## Nitrososphaera viennensis NVIE_014210 (Carboxypeptidase regulatory-like domain-containing protein)

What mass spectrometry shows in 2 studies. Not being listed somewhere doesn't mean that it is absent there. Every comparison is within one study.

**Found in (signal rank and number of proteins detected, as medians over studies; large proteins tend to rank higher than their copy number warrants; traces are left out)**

* cultured cells [#300 of 1200 (1 study)]

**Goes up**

* Nitrososphaera viennensis strain EN76 cultures; 0 mM vs 0.25 mM inorganic carbon, with pyruvate: 25-fold (n=5)
* Nitrososphaera viennensis strain EN76 cultures; 0.1 mM vs 0.25 mM inorganic carbon, with pyruvate: 9.5-fold (n=5)

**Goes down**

* Nitrososphaera viennensis strain EN76 cultures; 0.1 mM vs 2 mM inorganic carbon, with catalase: 2.1-fold (n=9)